## Bos taurus XPO5 (Exportin 5)

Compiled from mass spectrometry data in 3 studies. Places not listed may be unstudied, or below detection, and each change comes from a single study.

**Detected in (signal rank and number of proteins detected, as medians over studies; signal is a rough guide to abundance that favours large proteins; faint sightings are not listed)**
MDBK cells (Bos taurus with Caprine alphaherpesvirus 1)  #1200 of 3100 (1 study)
MDBK cells  #1200 of 3100 (1 study)
submandibular gland  #1900 of 3100 (1 study)
kidney  #3600 of 5200 (1 study)